Exoproteome of a Pseudomonas aeruginosa and Achromobacter xylosoxidans co-culture

P. aeruginosa PaII.17 and A. xylosoxidans Ax200, both from cystic fibrosis airways, were grown together, and the proteins in the culture medium were identified against both genomes. The study asks how this competition changes what P. aeruginosa releases, including its secreted toxins and type III secretion effectors.

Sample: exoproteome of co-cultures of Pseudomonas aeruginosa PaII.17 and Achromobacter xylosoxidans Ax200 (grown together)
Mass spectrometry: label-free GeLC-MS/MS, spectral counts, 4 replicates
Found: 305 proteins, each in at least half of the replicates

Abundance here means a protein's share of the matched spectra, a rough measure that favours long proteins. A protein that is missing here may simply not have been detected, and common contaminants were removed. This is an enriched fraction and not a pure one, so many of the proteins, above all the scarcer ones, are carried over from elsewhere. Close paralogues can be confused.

Rank	Id	Protein name	Matched species	Amount (ppm)
1	WP_246892709.1	VCBS domain-containing protein, partial	Achromobacter xylosoxidans	110000
2	WP_246892706.1	VCBS domain-containing protein, partial	Achromobacter xylosoxidans	95000
3	WP_043103599.1	pilin	Pseudomonas aeruginosa	95000
4	WP_246892558.1	retention module-containing protein, partial	Achromobacter xylosoxidans	85000
5	WP_020927362.1	flagellar filament capping protein FliD	Achromobacter xylosoxidans	28000
6	WP_024069397.1	chaperonin GroEL	Achromobacter xylosoxidans	27000
7	WP_034021261.1	type 4a pilus biogenesis protein PilY1	Pseudomonas aeruginosa	26000
8	WP_076468893.1	flagellin	Achromobacter xylosoxidans	26000
9	WP_006389209.1	porin	Achromobacter xylosoxidans	16000
10	WP_247073226.1	elongation factor Tu, partial	Pseudomonas aeruginosa	15000
11	WP_003085173.1	phage tail sheath family protein	Pseudomonas aeruginosa	14000
12	WP_107315506.1	hypothetical protein	Achromobacter xylosoxidans	13000
13	WP_247073053.1	virulence-associated V antigen	Pseudomonas aeruginosa	13000
14	WP_023094317.1	ImpA family metalloprotease	Pseudomonas aeruginosa	13000
15	exoS	Secreted exoenzyme S	Pseudomonas aeruginosa	13000
16	WP_107316434.1	aconitate hydratase AcnA	Achromobacter xylosoxidans	11000
17	WP_023113414.1	T3SS effector bifunctional cytotoxin exoenzyme T	Pseudomonas aeruginosa	10000
18	WP_074234114.1	exotoxin A	Pseudomonas aeruginosa	10000
19	WP_020925809.1	DNA-directed RNA polymerase subunit beta'	Achromobacter xylosoxidans	9500
20	WP_058167092.1	metalloendopeptidase Mep72	Pseudomonas aeruginosa	9200
21	WP_247073050.1	type III secretion system translocon subunit PopD	Pseudomonas aeruginosa	9000
22	WP_054441627.1	flagellar hook-associated protein FlgL	Achromobacter xylosoxidans	8600
23	WP_246892549.1	GTP-binding protein, partial	Achromobacter xylosoxidans	8400
24	WP_020927763.1	NADP-dependent isocitrate dehydrogenase	Achromobacter xylosoxidans	7700
25	WP_020927343.1	flagellar hook-associated protein FlgK	Achromobacter xylosoxidans	7000
26	arcA	Arginine deiminase	Pseudomonas aeruginosa	6900
27	WP_107316065.1	molecular chaperone HtpG	Achromobacter xylosoxidans	6600
28	WP_023112819.1	flagellar hook-associated protein FlgK	Pseudomonas aeruginosa	6300
29	rpsA	Small ribosomal subunit protein bS1	Pseudomonas aeruginosa	5900
30	WP_006389380.1	2-oxoglutarate dehydrogenase E1 component	Achromobacter xylosoxidans	5800
31	etfB	Electron transfer flavoprotein subunit beta	Pseudomonas aeruginosa	5000
32	WP_233437042.1	hemagglutinin repeat-containing protein	Achromobacter xylosoxidans	4900
33	WP_107316007.1	DUF3383 domain-containing protein	Achromobacter xylosoxidans	4800
34	WP_047992310.1	cytochrome c	Achromobacter xylosoxidans	4700
35	WP_054473202.1	MetQ/NlpA family ABC transporter substrate-binding protein	Achromobacter xylosoxidans	4600
36	WP_006389678.1	PLP-dependent aminotransferase family protein	Achromobacter xylosoxidans	4300
37	aotJ	L-arginine-binding protein	Pseudomonas aeruginosa	4200
38	aceE	Pyruvate dehydrogenase E1 component	Pseudomonas aeruginosa	4100
39	icd	Isocitrate dehydrogenase [NADP]	Pseudomonas aeruginosa	4100
40	azu	Azurin	Pseudomonas aeruginosa	3900
41	WP_031756977.1	cytochrome-c peroxidase CcpA	Pseudomonas aeruginosa	3700
42	WP_107316340.1	acetylornithine transaminase	Achromobacter xylosoxidans	3700
43	WP_107316644.1	BBE domain-containing protein	Achromobacter xylosoxidans	3700
44	PA1342	L-glutamate/L-aspartate-binding protein	Pseudomonas aeruginosa	3600
45	WP_006384410.1	azurin	Achromobacter xylosoxidans	3500
46	WP_020924680.1	leucyl aminopeptidase	Achromobacter xylosoxidans	3300
47	WP_247073058.1	2-oxoglutarate dehydrogenase complex dihydrolipoyllysine-residue succinyltransferase	Pseudomonas aeruginosa	3300
48	braC	Leucine-, isoleucine-, valine-, threonine-, and alanine-binding protein	Pseudomonas aeruginosa	3300
49	rpoB	DNA-directed RNA polymerase subunit beta	Pseudomonas aeruginosa	3300
50	WP_062842580.1	fatty acid oxidation complex subunit alpha FadB	Pseudomonas aeruginosa	3200
51	WP_246892710.1	EF-Tu/IF-2/RF-3 family GTPase, partial	Achromobacter xylosoxidans	3200
52	WP_006385522.1	alcohol dehydrogenase AdhP	Achromobacter xylosoxidans	3100
53	WP_107316321.1	acetyl-CoA C-acetyltransferase	Achromobacter xylosoxidans	3000
54	katA	Catalase A	Pseudomonas aeruginosa	3000
55	WP_247072956.1	MBG domain-containing protein	Pseudomonas aeruginosa	2900
56	argS	Arginine--tRNA ligase	Pseudomonas aeruginosa	2900
57	WP_054482398.1	M3 family metallopeptidase	Achromobacter xylosoxidans	2900
58	WP_023107685.1	phosphoglycerate kinase	Pseudomonas aeruginosa	2900
59	sucD	Succinate--CoA ligase [ADP-forming] subunit alpha	Pseudomonas aeruginosa	2800
60	WP_006383965.1	ABC transporter substrate-binding protein	Achromobacter xylosoxidans	2700
61	WP_029610792.1	FAD-binding protein	Pseudomonas aeruginosa	2600
62	WP_107316361.1	molybdate ABC transporter substrate-binding protein	Achromobacter xylosoxidans	2600
63	ahpC	Alkyl hydroperoxide reductase C	Pseudomonas aeruginosa	2400
64	htpG	Chaperone protein HtpG	Pseudomonas aeruginosa	2400
65	WP_107316786.1	malate synthase G	Achromobacter xylosoxidans	2300
66	WP_080911815.1	ATP-dependent chaperone ClpB	Pseudomonas aeruginosa	2100
67	WP_054443159.1	pitrilysin family protein	Achromobacter xylosoxidans	2100
68	WP_107316110.1	aminomethyl-transferring glycine dehydrogenase	Achromobacter xylosoxidans	2100
69	WP_107315999.1	threonine synthase	Achromobacter xylosoxidans	2100
70	WP_023108029.1	elongation factor G	Pseudomonas aeruginosa	2000
71	rplY	Large ribosomal subunit protein bL25	Pseudomonas aeruginosa	2000
72	WP_107315995.1	recombinase RecA	Achromobacter xylosoxidans	2000
73	WP_107315705.1	tripartite tricarboxylate transporter substrate binding protein	Achromobacter xylosoxidans	2000
74	aspC	Aspartate aminotransferase	Pseudomonas aeruginosa	2000
75	WP_080911365.1	phage tail protein	Pseudomonas aeruginosa	2000
76	oprF	Outer membrane porin F	Pseudomonas aeruginosa	1900
77	WP_110059028.1	2-oxoglutarate dehydrogenase complex dihydrolipoyllysine-residue succinyltransferase	Achromobacter xylosoxidans	1900
78	WP_107315704.1	isoleucine--tRNA ligase	Achromobacter xylosoxidans	1900
79	WP_054481236.1	YbhB/YbcL family Raf kinase inhibitor-like protein	Achromobacter xylosoxidans	1800
80	WP_080911596.1	RHS repeat protein	Pseudomonas aeruginosa	1800
81	WP_246892584.1	adenylosuccinate synthase	Achromobacter xylosoxidans	1800
82	WP_107316689.1	ABC transporter substrate-binding protein	Achromobacter xylosoxidans	1800
83	WP_107316710.1	bifunctional glutamate N-acetyltransferase/amino-acid acetyltransferase ArgJ	Achromobacter xylosoxidans	1800
84	WP_054498279.1	glutamate--tRNA ligase	Achromobacter xylosoxidans	1800
85	WP_107316817.1	Ldh family oxidoreductase	Achromobacter xylosoxidans	1700
86	WP_107315947.1	NADH-quinone oxidoreductase subunit NuoG	Achromobacter xylosoxidans	1600
87	WP_043174602.1	serralysin family metalloprotease AprA	Pseudomonas aeruginosa	1500
88	WP_023107845.1	type 4a pilus minor pilin PilE	Pseudomonas aeruginosa	1500
89	WP_107315625.1	glutamine-hydrolyzing GMP synthase	Achromobacter xylosoxidans	1500
90	WP_006385627.1	D-xylose ABC transporter substrate-binding protein	Achromobacter xylosoxidans	1500
91	fba	Fructose-bisphosphate aldolase	Pseudomonas aeruginosa	1400
92	ppsA	Phosphoenolpyruvate synthase	Pseudomonas aeruginosa	1400
93	WP_233436977.1	host specificity protein J	Achromobacter xylosoxidans	1400
94	WP_246892577.1	bifunctional UDP-N-acetylmuramoyl-L-alanyl-D-glutamate--2,6-diaminopimelate ligase MurE/UDP-N-acetylmuramoyl-tripeptide--D-alanyl-D-alanine ligase MurF	Achromobacter xylosoxidans	1300
95	WP_034021259.1	type 4a pilus minor pilin PilW	Pseudomonas aeruginosa	1300
96	WP_058665579.1	MetQ/NlpA family ABC transporter substrate-binding protein	Achromobacter xylosoxidans	1300
97	WP_053501352.1	acetate--CoA ligase	Achromobacter xylosoxidans	1300
98	WP_031755825.1	isocitrate lyase	Pseudomonas aeruginosa	1300
99	gatA	Glutamyl-tRNA(Gln) amidotransferase subunit A	Pseudomonas aeruginosa	1300
100	WP_006388771.1	dihydroorotase	Achromobacter xylosoxidans	1300
101	WP_038503348.1	dihydrolipoyllysine-residue acetyltransferase	Achromobacter xylosoxidans	1300
102	arcC	Carbamate kinase	Pseudomonas aeruginosa	1200
103	WP_070781826.1	dihydroxy-acid dehydratase	Achromobacter xylosoxidans	1200
104	dctP	C4-dicarboxylate-binding periplasmic protein DctP	Pseudomonas aeruginosa	1200
105	acnA	Aconitate hydratase A	Pseudomonas aeruginosa	1200
106	pckA	Phosphoenolpyruvate carboxykinase (ATP)	Pseudomonas aeruginosa	1200
107	WP_020925716.1	DNA topoisomerase III	Achromobacter xylosoxidans	1200
108	WP_006387677.1	aspartate kinase	Achromobacter xylosoxidans	1200
109	WP_020927375.1	OmpH family outer membrane protein	Achromobacter xylosoxidans	1200
110	WP_107315655.1	phosphoribosylformylglycinamidine synthase	Achromobacter xylosoxidans	1200
111	lasB	Elastase	Pseudomonas aeruginosa	1100
112	aspA	Aspartate ammonia-lyase	Pseudomonas aeruginosa	1100
113	WP_006389750.1	ATP-dependent protease ATPase subunit HslU	Achromobacter xylosoxidans	1100
114	WP_107316350.1	leucine--tRNA ligase	Achromobacter xylosoxidans	1100
115	WP_026383472.1	DNA topoisomerase IV subunit A	Achromobacter xylosoxidans	1100
116	WP_107315711.1	3-oxoadipyl-CoA thiolase	Achromobacter xylosoxidans	1000
117	WP_012613485.1	cystine ABC transporter substrate-binding protein	Pseudomonas aeruginosa	1000
118	WP_054514916.1	siderophore ABC transporter substrate-binding protein	Achromobacter xylosoxidans	1000
119	WP_006388994.1	bifunctional phosphoribosylaminoimidazolecarboxamide formyltransferase/IMP cyclohydrolase	Achromobacter xylosoxidans	1000
120	WP_006388851.1	pyruvate kinase	Achromobacter xylosoxidans	1000
121	WP_058170246.1	hypothetical protein	Pseudomonas aeruginosa	980
122	carB	Carbamoyl phosphate synthase large chain	Pseudomonas aeruginosa	980
123	dnaN	Beta sliding clamp	Pseudomonas aeruginosa	980
124	lysS	Lysine--tRNA ligase	Pseudomonas aeruginosa	980
125	WP_024068214.1	dienelactone hydrolase family protein	Achromobacter xylosoxidans	980
126	WP_026384878.1	phosphoribosylamine--glycine ligase	Achromobacter xylosoxidans	970
127	WP_085941718.1	glutamine-hydrolyzing carbamoyl-phosphate synthase small subunit	Achromobacter xylosoxidans	940
128	gltA	Citrate synthase	Pseudomonas aeruginosa	920
129	WP_006385247.1	flagellar hook capping FlgD N-terminal domain-containing protein	Achromobacter xylosoxidans	920
130	spuE	Spermidine-binding periplasmic protein SpuE	Pseudomonas aeruginosa	920
131	WP_054472866.1	tripartite tricarboxylate transporter substrate binding protein BugD	Achromobacter xylosoxidans	900
132	WP_054480486.1	twin-arginine translocation signal domain-containing protein	Achromobacter xylosoxidans	890
133	ansB	Glutaminase-asparaginase	Pseudomonas aeruginosa	880
134	WP_026384515.1	amino acid aminotransferase	Achromobacter xylosoxidans	870
135	WP_033940985.1	leucyl aminopeptidase	Pseudomonas aeruginosa	870
136	WP_006386979.1	ABC transporter substrate-binding protein	Achromobacter xylosoxidans	860
137	WP_054482262.1	tripartite tricarboxylate transporter substrate binding protein BugE	Achromobacter xylosoxidans	860
138	sodB	Superoxide dismutase [Fe]	Pseudomonas aeruginosa	840
139	WP_020927389.1	enoyl-CoA hydratase/isomerase family protein	Achromobacter xylosoxidans	830
140	WP_060720122.1	phosphoenolpyruvate synthase	Achromobacter xylosoxidans	830
141	WP_247073145.1	cholesterol oxidase substrate-binding domain-containing protein	Pseudomonas aeruginosa	810
142	WP_054473803.1	Asp-tRNA(Asn)/Glu-tRNA(Gln) amidotransferase subunit GatA	Achromobacter xylosoxidans	800
143	WP_107316296.1	glutamine--fructose-6-phosphate transaminase (isomerizing)	Achromobacter xylosoxidans	790
144	WP_107316292.1	hypothetical protein	Achromobacter xylosoxidans	780
145	accC	Biotin carboxylase	Pseudomonas aeruginosa	760
146	hemN	Oxygen-independent coproporphyrinogen III oxidase	Pseudomonas aeruginosa	760
147	oprI	Major outer membrane lipoprotein	Pseudomonas aeruginosa	760
148	WP_020924625.1	RNA-binding transcriptional accessory protein Tex	Achromobacter xylosoxidans	760
149	WP_054505698.1	DegT/DnrJ/EryC1/StrS family aminotransferase	Achromobacter xylosoxidans	760
150	WP_020928274.1	Hsp20/alpha crystallin family protein	Achromobacter xylosoxidans	760
151	WP_247073030.1	transketolase	Pseudomonas aeruginosa	760
152	WP_006388000.1	phenylalanine--tRNA ligase subunit beta	Achromobacter xylosoxidans	760
153	pal	Peptidoglycan-associated lipoprotein	Pseudomonas aeruginosa	760
154	WP_020928080.1	cystathionine gamma-synthase family protein	Achromobacter xylosoxidans	750
155	WP_107315906.1	DEAD/DEAH box helicase	Achromobacter xylosoxidans	750
156	WP_080911461.1	methionine--tRNA ligase	Pseudomonas aeruginosa	750
157	WP_054518306.1	MetQ/NlpA family ABC transporter substrate-binding protein	Achromobacter xylosoxidans	730
158	WP_107316461.1	glycosyl hydrolase family 28-related protein	Achromobacter xylosoxidans	730
159	WP_054514205.1	BMP family protein	Achromobacter xylosoxidans	700
160	WP_006388737.1	tol-pal system protein YbgF	Achromobacter xylosoxidans	700
161	WP_006384017.1	2-hydroxyacid dehydrogenase	Achromobacter xylosoxidans	680
162	acpP1	Acyl carrier protein 1	Pseudomonas aeruginosa	680
163	WP_107316028.1	carbonic anhydrase	Achromobacter xylosoxidans	670
164	WP_053499436.1	translation initiation factor IF-2	Achromobacter xylosoxidans	670
165	WP_107315965.1	aminopeptidase P family protein	Achromobacter xylosoxidans	670
166	WP_155713556.1	baseplate J/gp47 family protein	Pseudomonas aeruginosa	650
167	WP_034021263.1	isoleucine--tRNA ligase	Pseudomonas aeruginosa	650
168	WP_107316089.1	Fe/S-dependent 2-methylisocitrate dehydratase AcnD	Achromobacter xylosoxidans	650
169	WP_152934616.1	homoserine dehydrogenase	Pseudomonas aeruginosa	640
170	PA14_57130	Nucleotide-binding protein PA14_57130	Pseudomonas aeruginosa	640
171	WP_006386553.1	cysteine--tRNA ligase	Achromobacter xylosoxidans	600
172	WP_049050987.1	N-formylglutamate amidohydrolase	Achromobacter xylosoxidans	590
173	WP_233436936.1	succinyl-diaminopimelate desuccinylase	Achromobacter xylosoxidans	590
174	WP_006388267.1	ADP-glyceromanno-heptose 6-epimerase	Achromobacter xylosoxidans	590
175	WP_006388595.1	ABC transporter substrate-binding protein	Achromobacter xylosoxidans	560
176	WP_006385159.1	superoxide dismutase family protein	Achromobacter xylosoxidans	550
177	WP_107315945.1	ABC transporter substrate-binding protein	Achromobacter xylosoxidans	540
178	WP_031756342.1	ribonucleoside-diphosphate reductase subunit alpha	Pseudomonas aeruginosa	540
179	WP_031638974.1	aminopeptidase N	Pseudomonas aeruginosa	540
180	glnA	Glutamine synthetase	Pseudomonas aeruginosa	540
181	WP_247073028.1	phage tail tape measure protein	Pseudomonas aeruginosa	540
182	fabG	3-oxoacyl-[acyl-carrier-protein] reductase FabG	Pseudomonas aeruginosa	530
183	WP_023090486.1	serine protease inhibitor ecotin	Pseudomonas aeruginosa	530
184	WP_020927002.1	chorismate synthase	Achromobacter xylosoxidans	510
185	WP_020927355.1	flagellar hook-length control protein FliK	Achromobacter xylosoxidans	510
186	WP_246892650.1	porphobilinogen synthase	Achromobacter xylosoxidans	510
187	WP_107316399.1	imelysin family protein	Achromobacter xylosoxidans	480
188	WP_071535771.1	DUF6392 family protein	Pseudomonas aeruginosa	480
189	WP_107316422.1	3-hydroxyacyl-CoA dehydrogenase/enoyl-CoA hydratase family protein	Achromobacter xylosoxidans	480
190	ssb	Single-stranded DNA-binding protein	Pseudomonas aeruginosa	460
191	rpsP	Small ribosomal subunit protein bS16	Pseudomonas aeruginosa	450
192	nirM	Cytochrome c-551	Pseudomonas aeruginosa	440
193	lysC	Aspartokinase	Pseudomonas aeruginosa	440
194	WP_033963192.1	ABC transporter substrate-binding protein	Pseudomonas aeruginosa	440
195	WP_080911663.1	molybdate ABC transporter substrate-binding protein	Pseudomonas aeruginosa	440
196	WP_247072963.1	bifunctional glutamate N-acetyltransferase/amino-acid acetyltransferase ArgJ	Pseudomonas aeruginosa	440
197	WP_080911444.1	phosphoribosylformylglycinamidine synthase	Pseudomonas aeruginosa	440
198	WP_107315977.1	3-phosphoshikimate 1-carboxyvinyltransferase	Achromobacter xylosoxidans	440
199	WP_054517235.1	NADP-dependent malic enzyme	Achromobacter xylosoxidans	430
200	WP_020926156.1	phage tail assembly chaperone	Achromobacter xylosoxidans	430
201	WP_107316000.1	aminopeptidase N	Achromobacter xylosoxidans	430
202	WP_247072816.1	two-partner secretion system putative hemagglutinin TpsA2	Pseudomonas aeruginosa	430
203	WP_023126885.1	polyamine ABC transporter substrate-binding protein	Pseudomonas aeruginosa	430
204	dapA	4-hydroxy-tetrahydrodipicolinate synthase	Pseudomonas aeruginosa	430
205	suhB	Nus factor SuhB	Pseudomonas aeruginosa	430
206	gyrB	DNA gyrase subunit B	Pseudomonas aeruginosa	380
207	WP_172561412.1	peptidoglycan DD-metalloendopeptidase family protein	Achromobacter xylosoxidans	380
208	WP_246892677.1	fumarate hydratase	Achromobacter xylosoxidans	380
209	WP_054481920.1	ABC transporter substrate-binding protein	Achromobacter xylosoxidans	380
210	WP_246892583.1	RNA polymerase sigma factor RpoD	Achromobacter xylosoxidans	380
211	WP_076471989.1	gephyrin-like molybdotransferase Glp	Achromobacter xylosoxidans	380
212	WP_031636331.1	ribonuclease E	Pseudomonas aeruginosa	330
213	trxA	Thioredoxin	Pseudomonas aeruginosa	330
214	bfrB	Bacterioferritin BfrB	Pseudomonas aeruginosa	330
215	ppiA	Peptidyl-prolyl cis-trans isomerase A	Pseudomonas aeruginosa	330
216	WP_246892564.1	IMP dehydrogenase	Achromobacter xylosoxidans	330
217	WP_054449221.1	DNA topoisomerase IV subunit B	Achromobacter xylosoxidans	330
218	ilvE	Branched-chain-amino-acid aminotransferase	Pseudomonas aeruginosa	330
219	WP_102949840.1	D-alanyl-D-alanine carboxypeptidase family protein	Achromobacter xylosoxidans	330
220	WP_107316768.1	bifunctional aconitate hydratase 2/2-methylisocitrate dehydratase	Achromobacter xylosoxidans	330
221	WP_053500629.1	peptidylprolyl isomerase	Achromobacter xylosoxidans	320
222	WP_080911861.1	phosphoribosylamine--glycine ligase	Pseudomonas aeruginosa	320
223	WP_107316537.1	dihydrolipoyl dehydrogenase	Achromobacter xylosoxidans	320
224	WP_107316427.1	4-aminobutyrate--2-oxoglutarate transaminase	Achromobacter xylosoxidans	300
225	WP_006389007.1	zinc-finger domain-containing protein	Achromobacter xylosoxidans	300
226	WP_246892384.1	lytic murein transglycosylase	Achromobacter xylosoxidans	300
227	WP_024068664.1	TatD family hydrolase	Achromobacter xylosoxidans	300
228	WP_024068722.1	peptidoglycan DD-metalloendopeptidase family protein	Achromobacter xylosoxidans	300
229	WP_107315919.1	3-hydroxybutyrate dehydrogenase	Achromobacter xylosoxidans	300
230	WP_247072839.1	type I-F CRISPR-associated protein Csy3	Pseudomonas aeruginosa	270
231	purF	Amidophosphoribosyltransferase	Pseudomonas aeruginosa	270
232	WP_020926919.1	alanine--tRNA ligase	Achromobacter xylosoxidans	270
233	WP_054485726.1	N-formylglutamate deformylase	Achromobacter xylosoxidans	270
234	WP_049053665.1	thymidylate synthase	Achromobacter xylosoxidans	270
235	dadA1	D-amino acid dehydrogenase 1	Pseudomonas aeruginosa	270
236	WP_024069991.1	beta-ketothiolase BktB	Achromobacter xylosoxidans	270
237	ribH	6,7-dimethyl-8-ribityllumazine synthase	Pseudomonas aeruginosa	240
238	WP_006384286.1	glutathione-disulfide reductase	Achromobacter xylosoxidans	240
239	glmU	Bifunctional protein GlmU	Pseudomonas aeruginosa	220
240	WP_006386619.1	GatB/YqeY domain-containing protein	Achromobacter xylosoxidans	220
241	hisD	Histidinol dehydrogenase	Pseudomonas aeruginosa	220
242	WP_246892430.1	DUF1254 domain-containing protein	Achromobacter xylosoxidans	220
243	ppa	Inorganic pyrophosphatase	Pseudomonas aeruginosa	220
244	WP_277609042.1	AAA family ATPase	Pseudomonas aeruginosa	220
245	argC	N-acetyl-gamma-glutamyl-phosphate reductase	Pseudomonas aeruginosa	220
246	WP_231296159.1	DUF6531 domain-containing protein	Pseudomonas aeruginosa	220
247	gltX	Glutamate--tRNA ligase	Pseudomonas aeruginosa	220
248	WP_024067605.1	TonB-dependent receptor	Achromobacter xylosoxidans	220
249	WP_080911485.1	bifunctional prephenate dehydrogenase/3-phosphoshikimate 1-carboxyvinyltransferase	Pseudomonas aeruginosa	220
250	WP_054447623.1	amidase	Achromobacter xylosoxidans	220
251	WP_107316315.1	DUF1840 domain-containing protein	Achromobacter xylosoxidans	220
252	WP_121327465.1	threonine--tRNA ligase	Pseudomonas aeruginosa	220
253	infB	Translation initiation factor IF-2	Pseudomonas aeruginosa	220
254	WP_246892457.1	hypothetical protein	Achromobacter xylosoxidans	220
255	WP_246892553.1	filamentous hemagglutinin N-terminal domain-containing protein	Achromobacter xylosoxidans	220
256	WP_020927368.1	bifunctional tetrahydrofolate synthase/dihydrofolate synthase	Achromobacter xylosoxidans	190
257	WP_107316041.1	phage tail tube protein	Achromobacter xylosoxidans	190
258	accB	Biotin carboxyl carrier protein of acetyl-CoA carboxylase	Pseudomonas aeruginosa	190
259	WP_054448295.1	bifunctional 3,4-dihydroxy-2-butanone-4-phosphate synthase/GTP cyclohydrolase II	Achromobacter xylosoxidans	190
260	WP_006383967.1	OsmC family protein	Achromobacter xylosoxidans	190
261	WP_107316735.1	dienelactone hydrolase family protein	Achromobacter xylosoxidans	190
262	WP_107315992.1	sulfurtransferase	Achromobacter xylosoxidans	190
263	WP_247072907.1	transaldolase	Pseudomonas aeruginosa	190
264	WP_198429454.1	zinc ABC transporter substrate-binding protein	Pseudomonas aeruginosa	190
265	WP_054471749.1	dipeptidase PepE	Achromobacter xylosoxidans	190
266	mutS	DNA mismatch repair protein MutS	Pseudomonas aeruginosa	190
267	WP_020929086.1	3-hydroxyacyl-CoA dehydrogenase NAD-binding domain-containing protein	Achromobacter xylosoxidans	190
268	WP_006389822.1	GNAT family N-acetyltransferase	Achromobacter xylosoxidans	190
269	fpr	Ferredoxin--NADP reductase	Pseudomonas aeruginosa	190
270	WP_006389469.1	ABC transporter substrate-binding protein	Achromobacter xylosoxidans	190
271	WP_015502812.1	nitroreductase family protein	Pseudomonas aeruginosa	190
272	WP_246892436.1	MetQ/NlpA family ABC transporter substrate-binding protein	Achromobacter xylosoxidans	190
273	WP_054484312.1	autotransporter outer membrane beta-barrel domain-containing protein	Achromobacter xylosoxidans	160
274	asd	Aspartate-semialdehyde dehydrogenase	Pseudomonas aeruginosa	160
275	WP_105750867.1	branched-chain amino acid ABC transporter substrate-binding protein	Pseudomonas aeruginosa	160
276	WP_054498435.1	ATP phosphoribosyltransferase regulatory subunit	Achromobacter xylosoxidans	160
277	WP_233436954.1	alpha-2-macroglobulin	Achromobacter xylosoxidans	160
278	WP_107315986.1	phenylacetic acid degradation protein PaaN	Achromobacter xylosoxidans	160
279	WP_107316347.1	amidase family protein	Achromobacter xylosoxidans	160
280	WP_107316426.1	NAD-dependent succinate-semialdehyde dehydrogenase	Achromobacter xylosoxidans	110
281	WP_049053500.1	ABC transporter substrate-binding protein	Achromobacter xylosoxidans	110
282	WP_233436989.1	lysozyme inhibitor LprI family protein	Achromobacter xylosoxidans	110
283	pheS	Phenylalanine--tRNA ligase alpha subunit	Pseudomonas aeruginosa	110
284	WP_107316892.1	copper chaperone PCu(A)C	Achromobacter xylosoxidans	110
285	nuoF	NADH-quinone oxidoreductase subunit F	Pseudomonas aeruginosa	110
286	WP_080911832.1	redox-regulated ATPase YchF	Pseudomonas aeruginosa	110
287	carA	Carbamoyl phosphate synthase small chain	Pseudomonas aeruginosa	110
288	WP_043173443.1	tryptophan--tRNA ligase	Pseudomonas aeruginosa	110
289	WP_247072894.1	phenylalanine--tRNA ligase subunit beta	Pseudomonas aeruginosa	110
290	WP_202414005.1	pyridoxine 5'-phosphate synthase	Pseudomonas aeruginosa	110
291	rpoD	RNA polymerase sigma factor RpoD	Pseudomonas aeruginosa	110
292	WP_020927827.1	ABC transporter substrate-binding protein	Achromobacter xylosoxidans	110
293	WP_006388942.1	bifunctional 4-hydroxy-2-oxoglutarate aldolase/2-dehydro-3-deoxy-phosphogluconate aldolase	Achromobacter xylosoxidans	110
294	WP_038503644.1	peptide-methionine (R)-S-oxide reductase MsrB	Achromobacter xylosoxidans	110
295	WP_107316747.1	NADP-dependent malic enzyme	Achromobacter xylosoxidans	110
296	WP_080911598.1	aminomethyl-transferring glycine dehydrogenase	Pseudomonas aeruginosa	110
297	edd	Phosphogluconate dehydratase	Pseudomonas aeruginosa	110
298	WP_107316767.1	thiopurine S-methyltransferase	Achromobacter xylosoxidans	110
299	lptH	Lipopolysaccharide export system protein LptH	Pseudomonas aeruginosa	110
300	WP_107315996.1	5-methyltetrahydropteroyltriglutamate--homocysteine S-methyltransferase	Achromobacter xylosoxidans	110
301	WP_107315630.1	ABC transporter substrate-binding protein	Achromobacter xylosoxidans	110
302	WP_035181018.1		Achromobacter xylosoxidans	79
303	WP_043089493.1	MaoC family dehydratase	Pseudomonas aeruginosa	79
304	WP_020927376.1	UDP-3-O-(3-hydroxymyristoyl)glucosamine N-acyltransferase	Achromobacter xylosoxidans	79
305	mmsA	Methylmalonate-semialdehyde dehydrogenase [acylating]	Pseudomonas aeruginosa	79

Large A. xylosoxidans surface proteins with VCBS domains and a retention-module protein lead the list, alongside P. aeruginosa pilin. Flagellar proteins (FliD, flagellin, FlgK, FlgL) are prominent. P. aeruginosa type III components and effectors (PcrV, PopD, ExoS, ExoT) and exotoxin A are also detected, and cytoplasmic proteins point to some cell lysis.